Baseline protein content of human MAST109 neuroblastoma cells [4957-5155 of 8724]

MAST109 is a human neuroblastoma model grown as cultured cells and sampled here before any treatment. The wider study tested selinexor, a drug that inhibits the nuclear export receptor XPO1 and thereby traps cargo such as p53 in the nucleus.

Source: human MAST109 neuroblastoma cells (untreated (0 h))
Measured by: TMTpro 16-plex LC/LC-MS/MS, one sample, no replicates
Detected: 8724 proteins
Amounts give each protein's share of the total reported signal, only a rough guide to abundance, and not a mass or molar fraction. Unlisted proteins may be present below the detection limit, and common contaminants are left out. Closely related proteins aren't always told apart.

SRR, Serine racemase	17 ppm
PPP1R2, Protein phosphatase inhibitor 2	17 ppm
R3HDM1, R3H domain-containing protein 1	17 ppm
NCAM2, Neural cell adhesion molecule 2	17 ppm
IKBKB, Inhibitor of nuclear factor kappa-B kinase subunit beta	17 ppm
Q9H224, N-MYC	17 ppm
ISLR2, Immunoglobulin superfamily containing leucine-rich repeat protein 2	17 ppm
TMEM63B, Mechanosensitive cation channel TMEM63B	17 ppm
CELF3, CUGBP Elav-like family member 3	17 ppm
RELL2, RELT-like protein 2	17 ppm
SGIP1, SH3-containing GRB2-like protein 3-interacting protein 1	17 ppm
TMEM106B, Transmembrane protein 106B	17 ppm
PPFIA2, Liprin-alpha-2	17 ppm
PNMA8B, Paraneoplastic antigen-like protein 8B	17 ppm
BUB1, Mitotic checkpoint serine/threonine-protein kinase BUB1	17 ppm
FAM171A2, Protein FAM171A2	17 ppm
NFX1, Transcriptional repressor NF-X1	17 ppm
PLIN4, Perilipin-4	17 ppm
DENND10, DENN domain-containing protein 10	17 ppm
RAB11FIP2, Rab11 family-interacting protein 2	17 ppm
ADGRL3, Adhesion G protein-coupled receptor L3	17 ppm
TSPYL, TSPYL protein	17 ppm
PLPP3, Phospholipid phosphatase 3	17 ppm
MED30, Mediator of RNA polymerase II transcription subunit 30	17 ppm
ANKS1A, Ankyrin repeat and SAM domain-containing protein 1A	17 ppm
DNPEP, Aspartyl aminopeptidase	17 ppm
RCL1, RNA 3'-terminal phosphate cyclase-like protein	17 ppm
KRAS, GTPase KRas	17 ppm
DHX34, Probable ATP-dependent RNA helicase DHX34	17 ppm
NAF1, H/ACA ribonucleoprotein complex non-core subunit NAF1	17 ppm
KIF20B, Kinesin-like protein KIF20B	17 ppm
NSA2, Ribosome biogenesis protein NSA2 homolog	17 ppm
INTS15, Integrator complex subunit 15	17 ppm
BARD1, BRCA1-associated RING domain protein 1	17 ppm
GATA3, Trans-acting T-cell-specific transcription factor GATA-3	17 ppm
LMBRD2, G-protein coupled receptor-associated protein LMBRD2	17 ppm
MINDY3, Ubiquitin carboxyl-terminal hydrolase MINDY-3	17 ppm
NID1, Nidogen-1	17 ppm
RPS6KA5, Ribosomal protein S6 kinase alpha-5	17 ppm
STX2, Syntaxin-2	17 ppm
ADRM1, Proteasomal ubiquitin receptor ADRM1	17 ppm
CFAP298, Cilia- and flagella-associated protein 298	17 ppm
NUDT15, Nucleotide triphosphate diphosphatase NUDT15	17 ppm
PEX11B, Peroxisomal membrane protein 11B	17 ppm
LCOR, Ligand-dependent corepressor	17 ppm
ZGPAT, Zinc finger CCCH-type with G patch domain-containing protein	17 ppm
RPP30, Ribonuclease P protein subunit p30	17 ppm
PKD1, Polycystin-1	17 ppm
MGAT5, Alpha-1,6-mannosylglycoprotein 6-beta-N-acetylglucosaminyltransferase A	17 ppm
GFPT2, Glutamine--fructose-6-phosphate aminotransferase [isomerizing] 2	17 ppm
USP13, Ubiquitin carboxyl-terminal hydrolase 13	17 ppm
KCTD5, BTB/POZ domain-containing protein KCTD5	17 ppm
TNIP1, TNFAIP3-interacting protein 1	17 ppm
B4DHL1, cDNA FLJ56078, highly similar to Suppressor of hairy wing homolog 4	17 ppm
MAPK14, Mitogen-activated protein kinase 14	17 ppm
MIER3, Mesoderm induction early response protein 3	17 ppm
CABIN1, Calcineurin-binding protein cabin-1	17 ppm
SYF2, Pre-mRNA-splicing factor SYF2	17 ppm
MRPL57, Large ribosomal subunit protein mL63	17 ppm
LRRC8A, Volume-regulated anion channel subunit LRRC8A	17 ppm
TET1, Methylcytosine dioxygenase TET1	17 ppm
INTS2, Integrator complex subunit 2	17 ppm
PACS2, Phosphofurin acidic cluster sorting protein 2	17 ppm
DEF6, Differentially expressed in FDCP 6 homolog	17 ppm
ORC4, Origin recognition complex subunit 4	17 ppm
HOOK1, Protein Hook homolog 1	17 ppm
CCDC25, Coiled-coil domain-containing protein 25	17 ppm
AGGF1, Angiogenic factor with G patch and FHA domains 1	17 ppm
EPC2, Enhancer of polycomb homolog 2	17 ppm
CASKIN1, Caskin-1	17 ppm
SH3BP4, SH3 domain-binding protein 4	17 ppm
TAGLN, Transgelin	17 ppm
RAPGEF2, Cyclic nucleotide ras GEF	17 ppm
GLRX5, Glutaredoxin-related protein 5, mitochondrial	17 ppm
SCO2, Protein SCO2 homolog, mitochondrial	17 ppm
SNCB, Beta-synuclein	17 ppm
B4DP39, cDNA FLJ59366, highly similar to SAPS domain family member 3	17 ppm
TTC33, Tetratricopeptide repeat protein 33	17 ppm
ODF2, Outer dense fiber protein 2	17 ppm
LPIN2, Phosphatidate phosphatase LPIN2	17 ppm
RFX5, DNA-binding protein RFX5	17 ppm
PRKAA2, 5'-AMP-activated protein kinase catalytic subunit alpha-2	17 ppm
PTPDC1, Protein tyrosine phosphatase domain-containing protein 1	17 ppm
PIGS, GPI-anchor transamidase component PIGS	17 ppm
MAFF, Transcription factor MafF	17 ppm
CLCN4, H(+)/Cl(-) exchange transporter 4	16 ppm
ZWINT, Outer kinetochore KNL1 complex subunit ZWINT	16 ppm
METTL3, N(6)-adenosine-methyltransferase catalytic subunit METTL3	16 ppm
VIPAS39, Spermatogenesis-defective protein 39 homolog	16 ppm
IFT74, Intraflagellar transport protein 74 homolog	16 ppm
ATRN, Attractin	16 ppm
PKP4, Plakophilin-4	16 ppm
DIRAS2, GTP-binding protein Di-Ras2	16 ppm
MADD, MAP kinase-activating death domain protein	16 ppm
DCAF10, DDB1- and CUL4-associated factor 10	16 ppm
TBCK, TBC domain-containing protein kinase-like protein	16 ppm
GOPC, Golgi-associated PDZ and coiled-coil motif-containing protein	16 ppm
BAG4, BAG family molecular chaperone regulator 4	16 ppm
RBM41, RNA-binding protein 41	16 ppm
CXCR4, C-X-C chemokine receptor type 4	16 ppm
UBAC1, Ubiquitin-associated domain-containing protein 1	16 ppm
HEATR3, HEAT repeat-containing protein 3	16 ppm
ZNF280C, Zinc finger protein 280C	16 ppm
C2CD5, C2 domain-containing protein 5	16 ppm
Q2VIL8, RcCTAGE5	16 ppm
COMMD10, COMM domain-containing protein 10	16 ppm
BRPF1, Peregrin	16 ppm
C2CD4C, C2 calcium-dependent domain-containing protein 4C	16 ppm
SMNDC1, Survival of motor neuron-related-splicing factor 30	16 ppm
SORBS3, Vinexin	16 ppm
VASH1, Tubulinyl-Tyr carboxypeptidase 1	16 ppm
SPAG5, Sperm-associated antigen 5	16 ppm
MEX3C, RNA-binding E3 ubiquitin-protein ligase MEX3C	16 ppm
PWWP2A, PWWP domain-containing protein 2A	16 ppm
POMGNT2, Protein O-linked-mannose beta-1,4-N-acetylglucosaminyltransferase 2	16 ppm
PHF10, PHD finger protein 10	16 ppm
UFM1, Ubiquitin-fold modifier 1	16 ppm
NELFA, Negative elongation factor A	16 ppm
FAM110B, Protein FAM110B	16 ppm
HS2ST1, Heparan sulfate 2-O-sulfotransferase 1	16 ppm
LRWD1, Leucine-rich repeat and WD repeat-containing protein 1	16 ppm
CCDC90B, Coiled-coil domain-containing protein 90B, mitochondrial	16 ppm
PGGT1B, Geranylgeranyl transferase type-1 subunit beta	16 ppm
DIPK1B, Divergent protein kinase domain 1B	16 ppm
INCENP, Inner centromere protein	16 ppm
KDM2A, Lysine-specific demethylase 2A	16 ppm
PLCXD3, PI-PLC X domain-containing protein 3	16 ppm
NUDT4, Diphosphoinositol polyphosphate phosphohydrolase 2	16 ppm
TTL, Tubulin--tyrosine ligase	16 ppm
CERS6, Ceramide synthase 6	16 ppm
DDB2, DNA damage-binding protein 2	16 ppm
BCORL1, BCL-6 corepressor-like protein 1	16 ppm
FAM50B, Protein FAM50B	16 ppm
KIAA1549, UPF0606 protein KIAA1549	16 ppm
NDUFA5, NADH dehydrogenase [ubiquinone] 1 alpha subcomplex subunit 5	16 ppm
CHST14, Carbohydrate sulfotransferase 14	16 ppm
CNTRL, Centriolin	16 ppm
ANKIB1, Ankyrin repeat and IBR domain-containing protein 1	16 ppm
KIAA0528, KIAA0528, isoform CRA_b	16 ppm
RIMS3, Regulating synaptic membrane exocytosis protein 3	16 ppm
DVL3, Segment polarity protein dishevelled homolog DVL-3	16 ppm
TATDN3, Deoxyribonuclease TATDN3	16 ppm
TCP11L1, T-complex protein 11-like protein 1	16 ppm
PPP1R13B, Apoptosis-stimulating of p53 protein 1	16 ppm
SIK3, Serine/threonine-protein kinase SIK3	16 ppm
FNDC3A, Fibronectin type-III domain-containing protein 3A	16 ppm
ETNK1, Ethanolamine kinase 1	16 ppm
HIF1AN, Hypoxia-inducible factor 1-alpha inhibitor	16 ppm
RAD51, DNA repair protein RAD51 homolog 1	16 ppm
HEMK2, Methyltransferase HEMK2	16 ppm
RABEP2, Rab GTPase-binding effector protein 2	16 ppm
KIAA1143, Uncharacterized protein KIAA1143	16 ppm
AMPD3, AMP deaminase 3	16 ppm
PPM1E, Protein phosphatase 1E	16 ppm
ZFYVE1, Zinc finger FYVE domain-containing protein 1	16 ppm
GTF2IRD1, General transcription factor II-I repeat domain-containing protein 1	16 ppm
PDIA5, Protein disulfide-isomerase A5	16 ppm
VARS2, Valine--tRNA ligase, mitochondrial	16 ppm
ZNF806, Zinc finger protein 806	16 ppm
SHC3, SHC-transforming protein 3	16 ppm
WDR91, WD repeat-containing protein 91	16 ppm
SMYD4, Protein-lysine N-methyltransferase SMYD4	16 ppm
PCIF1, mRNA (2'-O-methyladenosine-N(6)-)-methyltransferase	16 ppm
WDFY3, WD repeat and FYVE domain-containing protein 3	16 ppm
MTHFSD, Methenyltetrahydrofolate synthase domain-containing protein	16 ppm
DCTN6, Dynactin subunit 6	16 ppm
IFIT1, Antiviral innate immune response effector IFIT1	16 ppm
ZNF189, Zinc finger protein 189	16 ppm
PTPN13, Tyrosine-protein phosphatase non-receptor type 13	16 ppm
MLYCD, Malonyl-CoA decarboxylase, mitochondrial	16 ppm
SRGAP1, SLIT-ROBO Rho GTPase-activating protein 1	16 ppm
NRDC, Nardilysin	16 ppm
FERMT1, Fermitin family homolog 1	16 ppm
GRM8, Metabotropic glutamate receptor 8	16 ppm
TGOLN2, Trans-Golgi network integral membrane protein 2	16 ppm
NEK9, Serine/threonine-protein kinase Nek9	16 ppm
DENND4C, DENN domain-containing protein 4C	16 ppm
ZFYVE16, Zinc finger FYVE domain-containing protein 16	16 ppm
LCORL, Ligand-dependent nuclear receptor corepressor-like protein	16 ppm
UBE2G1, Ubiquitin-conjugating enzyme E2 G1	16 ppm
LRCH2, Leucine-rich repeat and calponin homology domain-containing protein 2	16 ppm
TMCC1, Transmembrane and coiled-coil domains protein 1	16 ppm
PROX1, Prospero homeobox protein 1	16 ppm
BLTP2, Bridge-like lipid transfer protein family member 2	16 ppm
ECSIT, Evolutionarily conserved signaling intermediate in Toll pathway, mitochondrial	16 ppm
KIF16B, Kinesin-like protein KIF16B	16 ppm
ZNF286A, Zinc finger protein 286A	16 ppm
KIAA1549L, UPF0606 protein KIAA1549L	16 ppm
COPS7B, COP9 signalosome complex subunit 7b	16 ppm
KATNA1, Katanin p60 ATPase-containing subunit A1	16 ppm
TRAPPC9, Trafficking protein particle complex subunit 9	16 ppm
ABCD2, ATP-binding cassette sub-family D member 2	16 ppm
GBE1, 1,4-alpha-glucan-branching enzyme	16 ppm
CEP85, Centrosomal protein of 85 kDa	16 ppm
ARHGEF17, Rho guanine nucleotide exchange factor 17	16 ppm
ARMCX4, Armadillo repeat-containing X-linked protein 4	16 ppm
CEP290, Centrosomal protein of 290 kDa	16 ppm
NCALD, Neurocalcin-delta	16 ppm
SPC25, Kinetochore protein Spc25	16 ppm